Title: ZMO0662 Adenylosuccinate lyase, Zymomonas mobilis

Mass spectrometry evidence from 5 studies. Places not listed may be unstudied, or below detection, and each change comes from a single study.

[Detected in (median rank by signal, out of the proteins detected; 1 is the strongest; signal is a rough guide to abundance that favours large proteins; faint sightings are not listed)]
• cultured cells	#130 of 1500 (5 studies, 91 to 180)

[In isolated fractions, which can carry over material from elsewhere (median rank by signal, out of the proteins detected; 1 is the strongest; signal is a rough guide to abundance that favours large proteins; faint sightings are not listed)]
• cultured cells, culture medium	#360 of 1200 (1 study)

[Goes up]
• 50% hydrolysate vs minimal medium [Zymomonas mobilis ZM4 cultures grown anaerobically]: 2.1-fold (n=3)
• 100% hydrolysate vs minimal medium [Zymomonas mobilis ZM4 cultures grown anaerobically]: 2.8-fold (n=3)

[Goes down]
• minimal vs rich medium, anaerobic, stationary phase [Zymomonas mobilis ZM4 cells grown in minimal medium with glucose vs Zymomonas mobilis ZM4 cells grown in rich medium with glucose]: 1.9-fold (n=3)